# Os02g0600400 Glucose-6-phosphate 1-dehydrogenase, Oryza sativa

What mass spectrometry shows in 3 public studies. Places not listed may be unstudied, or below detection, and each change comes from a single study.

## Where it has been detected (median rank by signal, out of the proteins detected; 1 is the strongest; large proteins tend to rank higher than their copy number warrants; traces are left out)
- leaf — rank 1100 of 7000 (2 studies, 980 to 1100)
- seedling — rank 2400 of 4200 (1 study)
- seed — rank 3400 of 6000 (1 study)

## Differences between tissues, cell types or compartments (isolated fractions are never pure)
- seed vs leaf — Oryza sativa — 4.6× lower (n=3)